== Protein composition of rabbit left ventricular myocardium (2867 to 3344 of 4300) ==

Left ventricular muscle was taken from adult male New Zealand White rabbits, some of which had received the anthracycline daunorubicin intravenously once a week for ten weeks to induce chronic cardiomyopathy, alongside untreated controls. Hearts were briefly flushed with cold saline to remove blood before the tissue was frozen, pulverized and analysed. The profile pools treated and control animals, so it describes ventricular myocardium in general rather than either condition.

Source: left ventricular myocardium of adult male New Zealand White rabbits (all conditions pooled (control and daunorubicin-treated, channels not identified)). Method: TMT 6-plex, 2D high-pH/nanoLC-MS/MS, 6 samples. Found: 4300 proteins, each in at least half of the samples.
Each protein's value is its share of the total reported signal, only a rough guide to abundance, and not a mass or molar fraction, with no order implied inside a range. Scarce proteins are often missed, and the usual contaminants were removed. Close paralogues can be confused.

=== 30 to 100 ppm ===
A0A5F9C3Y7 SLIT-ROBO Rho GTPase-activating protein 1
A0A5F9DUP3 Coiled-coil domain-containing protein 72
AAMP Angio associated migratory cell protein
ABCA8 ATP binding cassette subfamily A member 8
ACBD6 Acyl-CoA-binding domain-containing protein 6
ACTL6A Actin like 6A
AGPS Alkylglycerone-phosphate synthase
ALCAM CD166 antigen
ARAF Non-specific serine/threonine protein kinase
ARHGEF2 Guanine nucleotide exchange factor H1
ARL1 ADP ribosylation factor like GTPase 1
BAX BCL2 associated X, apoptosis regulator
BSDC1 BSD domain containing 1
C11orf54 Chromosome 11 open reading frame 54
C9orf64 Queuosine salvage protein
CACNG6 Voltage-dependent calcium channel gamma-6 subunit
CAMK1 Calcium/calmodulin dependent protein kinase I
CBX5 Chromobox 5
COA4 Cytochrome c oxidase assembly factor 4 homolog
COPZ2 Coatomer subunit zeta
COX14 Cytochrome c oxidase assembly factor COX14
CPB2 Carboxypeptidase B2
CRBN Protein cereblon
CRPPA 2-C-methyl-D-erythritol 4-phosphate cytidylyltransferase-like protein
CSNK2A2 Casein kinase 2 alpha 2
DHFR Dihydrofolate reductase
ECSIT Evolutionarily conserved signaling intermediate in Toll pathway, mitochondrial
EMC4 ER membrane protein complex subunit 4
ENG Endoglin
FRY FRY microtubule binding protein
G1SHV1 Sm domain-containing protein
G1SQF0 Pro-cathepsin H
G1SSM8 Protein arginine methyltransferase NDUFAF7
G1SSN5 Ataxin-10
G1SV60 Calcium load-activated calcium channel
G1TEI2 2Fe-2S ferredoxin-type domain-containing protein
G1TYS3 Tetratricopeptide repeat protein 38
G1TZR3 FoP_duplication domain-containing protein
G1U453 PDZ domain-containing protein
G1U8U5 Arpin
GALM Aldose 1-epimerase
GAR1 H/ACA ribonucleoprotein complex subunit
GNA13 G protein subunit alpha 13
GNAO1 G protein subunit alpha o1
GNB5 Guanine nucleotide-binding protein subunit beta-5
HTRA1 HtrA serine peptidase 1
INPP4B Phosphatidylinositol-3,4-bisphosphate 4-phosphatase
JPH1 Junctophilin-1
KIF13B Kinesin family member 13B
KIF21A Kinesin family member 21A
LAMP2 Lysosomal associated membrane protein 2
LARP7 La ribonucleoprotein domain family member 7
LIMD1 LIM domain-containing protein 1
MAPK9 Mitogen-activated protein kinase
MPC1 Mitochondrial pyruvate carrier
MPEG1 Macrophage-expressed gene 1 protein
MTCH1 Mitochondrial carrier 1
MTG1 Mitochondrial GTPase 1
NARS2 Asparagine--tRNA ligase
NDRG3 N-myc downstream-regulated gene 3 protein
NFIA Nuclear factor 1
NOP58 NOP58 ribonucleoprotein
NUDT16 Nudix hydrolase 16
OXR1 Oxidation resistance 1
PIK3R1 Phosphatidylinositol 3-kinase 85 kDa regulatory subunit alpha
PLA2G15 Phospholipase A2 group XV
PLCG1 Phosphoinositide phospholipase C
PLEKHA2 Pleckstrin homology domain containing A2
PLEKHO2 PH domain-containing protein
POLR2C RNA polymerase II subunit C
PPP2CB Serine/threonine-protein phosphatase 2A catalytic subunit beta isoform
PRKAB1 Protein kinase AMP-activated non-catalytic subunit beta 1
PTPRC Protein-tyrosine-phosphatase
RABGEF1 RAB guanine nucleotide exchange factor 1
RAP2C Ras-related protein Rap-2
RBKS Ribokinase
RBM15 RNA binding motif protein 15
RBM22 Pre-mRNA-splicing factor RBM22
RETREG1 Reticulophagy regulator 1
RMDN3 Regulator of microtubule dynamics 3
RPRD1B Regulation of nuclear pre-mRNA domain containing 1B
SERF2 Small EDRK-rich factor 2
SLC20A2 Phosphate transporter
SLC37A4 Solute carrier family 37 member 4
SLMAP Sarcolemmal membrane-associated protein
SNRPD3 Small nuclear ribonucleoprotein Sm D3
SNX27 Sorting nexin 27
SRSF5 Serine and arginine rich splicing factor 5
SRSF9 Serine and arginine rich splicing factor 9
SUPT5H Transcription elongation factor SPT5
TMEM38A Trimeric intracellular cation channel type A
TP53BP1 Tumor protein p53 binding protein 1
U3KP85 Interferon induced protein 35
UBE4B Ubiquitination factor E4B
UBP1 Upstream binding protein 1
USP24 Ubiquitinyl hydrolase 1
VAMP3 Vesicle associated membrane protein 3
WARS2 Tryptophanyl-tRNA synthetase
WDR61 WD repeat domain 61
ZC3H18 Zinc finger CCCH-type containing 18

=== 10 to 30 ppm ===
A0A5F9C5N8 Ig-like domain-containing protein
A0A5F9C6H3 Golgi associated PDZ and coiled-coil motif containing
A0A5F9C6T5 Immunoglobulin domain-containing protein
A0A5F9C7Q2 WH1 domain-containing protein
A0A5F9C7T8 HAP1 N-terminal domain-containing protein
A0A5F9CCK2 WH2 domain-containing protein
A0A5F9CDH4 Mab-21 domain-containing protein
A0A5F9CKS0 Cytochrome c oxidase assembly protein COX20, mitochondrial
A0A5F9CL60 Uncharacterized protein
A0A5F9CLW9 Cell death regulator Aven
A0A5F9CNN5 SPG21 abhydrolase domain containing, maspardin
A0A5F9CP05 CDP-diacylglycerol--inositol 3-phosphatidyltransferase
A0A5F9CPX4 MARVEL domain-containing protein
A0A5F9CQ34 Transporter 2, ATP binding cassette subfamily B member
A0A5F9CV17 HTH La-type RNA-binding domain-containing protein
A0A5F9CV26 Glycosyltransferase-like domain-containing protein 1
A0A5F9CWK9 LSM14A mRNA processing body assembly factor
A0A5F9D7H1 GOLD domain-containing protein
A0A5F9D804 SUI1 domain-containing protein
A0A5F9DFU9 Biogenesis of lysosome-related organelles complex 1 subunit 1
A0A5F9DG97 AP-3 complex subunit delta-1
A0A5F9DGY8 Peptidyl-prolyl cis-trans isomerase
A0A5F9DJ89 2-iminobutanoate/2-iminopropanoate deaminase
A0A5F9DJU5 Multiple coagulation factor deficiency protein 2 homolog
A0A5F9DL56 Dihydrolipoyl dehydrogenase
A0A5F9DMH5 Small ribosomal subunit protein bS18m
A0A5F9DQR4 MSP domain-containing protein
A0A5F9DTG8 Calcium dependent secretion activator
A0A5F9DTS0 Phytanoyl-CoA dioxygenase, peroxisomal
A0A5F9DTV9 Ig-like domain-containing protein
AASDHPPT 4-phosphopantetheinyl transferase
ABCB1 ATP binding cassette subfamily B member 1
ACAD11 Acyl-CoA dehydrogenase family member 11
ACAP2 Arf-GAP with coiled-coil, ANK repeat and PH domain-containing protein 2
ACBD5 Acyl-CoA-binding domain-containing protein 5
ACP6 Acid phosphatase 6, lysophosphatidic
ACSS2 Propionate--CoA ligase
ADSS2 Adenylosuccinate synthetase
AKAP8 A-kinase anchoring protein 8
ALG5 Dolichyl-phosphate beta-glucosyltransferase
AMT Aminomethyltransferase
ANP32B Acidic nuclear phosphoprotein 32 family member B
APIP Methylthioribulose-1-phosphate dehydratase
APOM Apolipoprotein M
ARFGEF2 ADP ribosylation factor guanine nucleotide exchange factor 2
ARFGEF3 ARFGEF family member 3
ARL6 ADP-ribosylation factor-like protein 6
ARL6IP1 ADP ribosylation factor like GTPase 6 interacting protein 1
ARMC10 Armadillo repeat containing 10
ARMC6 Armadillo repeat containing 6
ARMC8 Armadillo repeat-containing protein 8
ARRB1 Beta-arrestin-1
ASCC2 Activating signal cointegrator 1 complex subunit 2
ATG7 Ubiquitin-like modifier-activating enzyme ATG7
ATP2B3 Calcium-transporting ATPase
BCHE Cholinesterase
BIN2 Bridging integrator 2
BORCS5 BLOC-1-related complex subunit 5
BST1 ADP-ribosyl cyclase/cyclic ADP-ribose hydrolase
C12orf57 Protein C10
C19orf54 Chromosome 19 open reading frame 54
C1orf198 Chromosome 1 open reading frame 198
C5orf63 Glutaredoxin-like protein
CACNA1C Voltage-dependent L-type calcium channel subunit alpha-1C
CALCOCO2 Calcium binding and coiled-coil domain 2
CAP18 Antimicrobial protein CAP18
CARNMT1 Carnosine N-methyltransferase
CASK Calcium/calmodulin dependent serine protein kinase
CDC37L1 Cell division cycle 37 like 1
CDC42BPB Non-specific serine/threonine protein kinase
CEP290 Centrosomal protein 290
CHMP1A Charged multivesicular body protein 1a
CLNS1A Methylosome subunit pICln
CMC2 COX assembly mitochondrial protein
CNOT3 CCR4-NOT transcription complex subunit 3
CNPY2 Saposin B-type domain-containing protein
CNRIP1 CB1 cannabinoid receptor-interacting protein 1
COG4 Component of oligomeric Golgi complex 4
COMMD2 COMM domain containing 2
COMMD6 COMM domain containing 6
COX15 Cytochrome c oxidase assembly homolog COX15
COX4I2 Cytochrome c oxidase subunit 4I2
CRP C-reactive protein
CRYZL1 Crystallin zeta like 1
CTBS Chitobiase
CTH Cystathionine gamma-lyase
CTSZ Cathepsin X
CYP27A1 Sterol 26-hydroxylase, mitochondrial
DCAF7 DDB1 and CUL4 associated factor 7
DCAF8 DDB1 and CUL4 associated factor 8
DCTN5 Dynactin subunit 5
DDHD2 DDHD domain containing 2
DDRGK1 DDRGK domain-containing protein 1
DDX20 RNA helicase
DENND10 DENN domain containing 10
DENND4C DENN domain containing 4C
DNAJB5 DnaJ heat shock protein family (Hsp40) member B5
DNAJC19 DnaJ heat shock protein family (Hsp40) member C19
DNAJC28 DnaJ heat shock protein family (Hsp40) member C28
DNASE2 Deoxyribonuclease II
DNM3 Dynamin GTPase
DOCK5 Dedicator of cytokinesis 5
DPEP1 Dipeptidase 1
DPP6 Dipeptidyl peptidase like 6
DR1 Down-regulator of transcription 1
EIF2B1 Translation initiation factor eIF-2B subunit alpha
EIF4EBP1 Eukaryotic translation initiation factor 4E binding protein 1
ELMO2 Engulfment and cell motility 2
ELMOD2 ELMO domain containing 2
EMB Embigin
ERBIN Erbb2 interacting protein
FABP7 Fatty acid binding protein 7
FAM114A1 Family with sequence similarity 114 member A1
FAM126A Family with sequence similarity 126 member A
FBXO7 F-box protein 7
FGF1 Multifunctional fusion protein
FGL1 Fibrinogen like 1
FGL2 Fibrinogen like 2
FIS1 Fission, mitochondrial 1
FKBP15 Peptidylprolyl isomerase
FMO2 Dimethylaniline monooxygenase [N-oxide-forming] 2
FN3KRP Protein-ribulosamine 3-kinase
FNBP1 Formin binding protein 1
FOCAD Focadhesin
G1SCX8 Eukaryotic translation initiation factor 4E family member 3
G1SDJ0 RRM domain-containing protein
G1SEA2 Peptide-methionine (R)-S-oxide reductase
G1SEM8 GLTP domain-containing protein
G1SFS9 Riboflavin kinase
G1SGE5 Pyrroline-5-carboxylate reductase
G1SGL3 RRM domain-containing protein
G1SIA4 Aminotran_5 domain-containing protein
G1SKK1 Deoxyuridine 5-triphosphate nucleotidohydrolase
G1SLG0 Acidic leucine-rich nuclear phosphoprotein 32 family member
G1SLJ9 ER membrane protein complex subunit 3
G1SLW3 DDB1- and CUL4-associated factor 6
G1SM21 Hydroxymethylbilane hydrolyase [cyclizing]
G1SMC8 Proteasome activator complex subunit 4
G1SPG6 GPI-anchor transamidase
G1SPH4 MOB-like protein phocein
G1SPR7 Latent transforming growth factor beta binding protein 4
G1STP8 Rho guanine nucleotide exchange factor 1
G1SW75 BAG family molecular chaperone regulator 1
G1SXP2 Protein phosphatase 1 regulatory subunit 14
G1SYK0 NAD_Gly3P_dh_C domain-containing protein
G1T094 Tyrosine-protein kinase
G1T0F7 Ig-like domain-containing protein
G1T5Q4 RWD domain-containing protein
G1TBH6 Transmembrane protein 14C
G1TIS9 60S acidic ribosomal protein P2
G1TJV3 Glutaredoxin domain-containing protein
G1TL55 J domain-containing protein
G1TLW0 N-acetylglucosamine-6-phosphate deacetylase
G1TP34 Protein kinase domain-containing protein
G1TR30 Microtubule associated protein 1 light chain 3 beta
G1TUG7 Ribose-5-phosphate isomerase
G1TVH4 Endostatin domain-containing protein
G1TW81 HABP4_PAI-RBP1 domain-containing protein
G1TXA3 Mitochondrial ribosomal protein S21
G1TZR2 CR032 protein
G1U1H2 J domain-containing protein
G1U654 Nicotinate phosphoribosyltransferase
G1U6X6 RRM domain-containing protein
GAB2 GRB2 associated binding protein 2
GABARAPL2 GABA type A receptor associated protein like 2
GGPS1 Geranylgeranyl diphosphate synthase 1
GGT5 Gamma-glutamyltransferase 5
GNG5 Guanine nucleotide-binding protein subunit gamma
GOLGA5 Golgin subfamily A member 5
GPN1 GPN-loop GTPase
GRB14 Growth factor receptor bound protein 14
GRIPAP1 GRIP1 associated protein 1
H1-3 H1.3 linker histone, cluster member
H6PD GDH/6PGL endoplasmic bifunctional protein
HABP2 Hyaluronan binding protein 2
HDDC2 5-deoxynucleotidase HDDC2
HDHD5 Haloacid dehalogenase like hydrolase domain containing 5
HEXA Beta-hexosaminidase
HLA-DQB1 Major histocompatibility complex, class II, DQ beta 2
HMOX1 Heme oxygenase (biliverdin-producing)
HTATSF1 HIV-1 Tat specific factor 1
IDO1 Indoleamine 2,3-dioxygenase 1
IFIH1 RNA helicase
IL1RAP Interleukin 1 receptor accessory protein
ISOC1 Isochorismatase domain containing 1
ITPR1 Inositol 1,4,5-trisphosphate receptor type 1
ITPR3 Inositol 1,4,5-trisphosphate receptor type 3
IVNS1ABP Influenza virus NS1A binding protein
JCAD Junctional cadherin 5 associated
KANK4 KN motif and ankyrin repeat domains 4
KDSR 3-ketodihydrosphingosine reductase
KIAA0513 KIAA0513
LAMA1 Laminin subunit alpha 1
LAMTOR2 Late endosomal/lysosomal adaptor, MAPK and MTOR activator 2
LARS2 Leucyl-tRNA synthetase
LDAH Lipid droplet-associated hydrolase
LIMS2 LIM zinc finger domain containing 2
LIPA Lipase
LMOD1 Leiomodin 1
LRRCC1 Leucine rich repeat and coiled-coil centrosomal protein 1
LSM6 LSM6 homolog, U6 small nuclear RNA and mRNA degradation associated
LYRM1 LYR motif containing 1
LYZ Lysozyme C
MAP2K4 Mitogen-activated protein kinase kinase 4
MAP3K5 Mitogen-activated protein kinase kinase kinase
MBL2 Mannan-binding protein
METAP1D Methionine aminopeptidase
METTL7A Methyltransferase like 7A
MGP Matrix Gla protein
MIEN1 Migration and invasion enhancer 1
MMGT1 Membrane magnesium transporter
MOB1A MOB kinase activator 1A
MOCS1 Cyclic pyranopterin monophosphate synthase
MRPL18 Mitochondrial ribosomal protein L18
MRPL51 39S ribosomal protein L51, mitochondrial
MRPS12 Mitochondrial ribosomal protein S12
MTHFR Methylenetetrahydrofolate reductase
MTMR6 Phosphatidylinositol-3-phosphate phosphatase
MUSTN1 Musculoskeletal embryonic nuclear protein 1
MYADM Myeloid associated differentiation marker
MYG1 Chromosome 12 open reading frame 10
MYO1E Myosin IE
NAA50 N(alpha)-acetyltransferase 50, NatE catalytic subunit
NAGK GlcNAc kinase
NCBP1 Nuclear cap binding protein subunit 1
NDUFB2 Complex I-AGGG
NEFM Neurofilament medium polypeptide
NFIB Nuclear factor 1
NFKB1 Nuclear factor NF-kappa-B p105 subunit
NISCH Nischarin
NMD3 60S ribosomal export protein NMD3
NPC2 Epididymal secretory protein E1
NRBP1 Nuclear receptor binding protein 1
NSUN2 NOL1/NOP2/Sun domain family member 2
NT5C 5, 3-nucleotidase, cytosolic
NTAN1 N-terminal asparagine amidase
NUP153 Nucleoporin 153
NUP98 Nuclear pore complex protein Nup96
OSBPL9 Oxysterol-binding protein
OTUD6B Ubiquitinyl hydrolase 1
PCID2 PCI domain containing 2
PDGFRB Platelet-derived growth factor receptor beta
PDLIM2 PDZ and LIM domain protein 2
PEX11B Peroxisomal biogenesis factor 11 beta
PFAS Formylglycinamide ribonucleotide amidotransferase
PI4K2A Phosphatidylinositol 4-kinase type 2
PIGU Phosphatidylinositol glycan anchor biosynthesis class U
PIP4K2A Phosphatidylinositol-5-phosphate 4-kinase type 2 alpha
PLBD1 Phospholipase B-like
PLD3 Phospholipase D family member 3
PLEKHM2 Pleckstrin homology and RUN domain containing M2
PLOD2 Procollagen-lysine 5-dioxygenase
PLTP Phospholipid transfer protein
PLXDC2 Plexin domain containing 2
PLXND1 Plexin D1
POGLUT3 Protein O-glucosyltransferase 3
POLDIP3 DNA polymerase delta interacting protein 3
POLR2B DNA-directed RNA polymerase subunit beta
PON3 Serum paraoxonase/lactonase 3
PPIE Peptidyl-prolyl cis-trans isomerase E
PPIL1 Peptidyl-prolyl cis-trans isomerase
PPIL3 Peptidyl-prolyl cis-trans isomerase
PPP3CB Serine/threonine-protein phosphatase
PPP3CC Serine/threonine-protein phosphatase
PPP4C Serine/threonine-protein phosphatase 4 catalytic subunit
PPTC7 Protein phosphatase
PQBP1 Polyglutamine tract-binding protein 1
PREB Prolactin regulatory element binding
PREPL Prolyl endopeptidase like
PRKAR2B Protein kinase cAMP-dependent type II regulatory subunit beta
PRNP Major prion protein
PRPF4 Pre-mRNA processing factor 4
PRUNE1 Prune exopolyphosphatase 1
PSMB8 Proteasome subunit beta
PSMB9 Proteasome subunit beta
PTPN9 Protein tyrosine phosphatase non-receptor type 9
PTX3 Pentraxin 3
PUM1 Pumilio RNA binding family member 1
PYCARD PYD and CARD domain containing
PYM1 PYM homolog 1, exon junction complex associated factor
RABEPK Rab9 effector protein with kelch motifs
RAD21 RAD21 cohesin complex component
RAE1 Rae1 protein homolog
RALB Small monomeric GTPase
RASA1 RAS p21 protein activator 1
RA_r333_jsm669B4f Protein MGR2 homolog
RBCK1 RanBP-type and C3HC4-type zinc finger-containing protein 1
RBM10 RNA binding motif protein 10
RBM24 RNA binding motif protein 24
RBMS1 RNA binding motif single stranded interacting protein 1
RCC2 Regulator of chromosome condensation 2
RHOB Ras homolog family member B
RINT1 RAD50 interactor 1
RNLS Renalase, FAD dependent amine oxidase
RP2 Protein XRP2
RPA1 Replication protein A subunit
RPL35 Large ribosomal subunit protein uL29
RPL37A Large ribosomal subunit protein eL43
RPS6KA5 Ribosomal protein S6 kinase
RRM2B Ribonucleotide reductase regulatory TP53 inducible subunit M2B
RWDD4 RWD domain containing 4
S100A11 Protein S100-A11
SCFD2 Sec1 family domain containing 2
SCRN2 Secernin 2
SDC4 Syndecan 4
SDF2 Stromal cell derived factor 2
SEC24A SEC24 homolog A, COPII coat complex component
SEC24B SEC24 homolog B, COPII coat complex component
SELENOO Selenoprotein O
SEMA4B Semaphorin 4B
SEPHS1 Selenide, water dikinase
SEPTIN6 Septin 6
SF3B4 Splicing factor 3b subunit 4
SHMT1 Serine hydroxymethyltransferase, cytosolic
SLC25A26 Solute carrier family 25 member 26
SLC25A35 Solute carrier family 25 member 35
SLC27A3 Solute carrier family 27 member 3
SLC29A1 Solute carrier family 29 member 1 (Augustine blood group)
SLCO2A1 Solute carrier organic anion transporter family member
SMAD2 Mothers against decapentaplegic homolog
SMARCA2 SWI/SNF related, matrix associated, actin dependent regulator of chromatin, subfamily a, member 2
SMARCC1 SWI/SNF related, matrix associated, actin dependent regulator of chromatin subfamily c member 1
SMNDC1 Survival motor neuron domain containing 1
SNRPC U1 small nuclear ribonucleoprotein C
SNU13 Ribonucloprotein
SNX4 Sorting nexin 4
SPARCL1 SPARC like 1
SPATS2L Spermatogenesis associated serine rich 2 like
SPTBN4 Spectrin beta, non-erythrocytic 4
SRP14 Signal recognition particle 14 kDa protein
SSPN Sarcospan
SSR3 Signal sequence receptor subunit gamma
SSRP1 FACT complex subunit SSRP1
STAM2 Signal transducing adaptor molecule 2
STARD10 StAR related lipid transfer domain containing 10
STARD7 StAR related lipid transfer domain containing 7
STK3 Non-specific serine/threonine protein kinase
STOM Stomatin
STRN4 Striatin 4
STXBP6 Syntaxin binding protein 6
SULT1C2 Sulfotransferase
SUPT16H FACT complex subunit
SYNJ1 Phosphoinositide 5-phosphatase
TAF10 Transcription initiation factor TFIID subunit 10
TAX1BP1 Tax1 binding protein 1
TBK1 TANK binding kinase 1
TDRD7 Tudor domain-containing protein 7
TECRL Trans-2,3-enoyl-CoA reductase like
TESC Tescalcin
TKFC ATP-dependent dihydroxyacetone kinase
TMEM106B Transmembrane protein 106B
TP53I11 Tumor protein p53-inducible protein 11
TRAFD1 TRAF-type zinc finger domain containing 1
TRAK1 Trafficking kinesin protein 1
TTC5 Tetratricopeptide repeat domain 5
TVP23B Golgi apparatus membrane protein TVP23 homolog
TXLNA Taxilin alpha
U2SURP U2 snRNP associated SURP domain containing
U3KP64 AMP-binding domain-containing protein
U3KPI6 Egl-9 family hypoxia inducible factor 1
UBE2G2 Ubiquitin conjugating enzyme E2 G2
UBLCP1 Nuclear proteasome inhibitor UBLCP1
UBTF Upstream binding transcription factor
UQCC3 Ubiquinol-cytochrome-c reductase complex assembly factor 3
VPS13A Vacuolar protein sorting 13 homolog A
VPS16 Vacuolar protein sorting-associated protein 16 homolog
VPS33A Vacuolar protein sorting-associated protein 33A
WDR37 WD repeat domain 37
WDR48 USP1-associated factor 1
WDR91 WD repeat-containing protein 91
WIPI1 WD repeat domain, phosphoinositide interacting 1
YLPM1 YLP motif containing 1
YTHDF2 YTH N6-methyladenosine RNA binding protein 2
ZC3H14 Zinc finger CCCH domain-containing protein 14
ZC3HAV1 Poly [ADP-ribose] polymerase
ZFYVE19 Zinc finger FYVE-type containing 19
ZNF330 Nucleolar autoantigen 36
ZW10 Zw10 kinetochore protein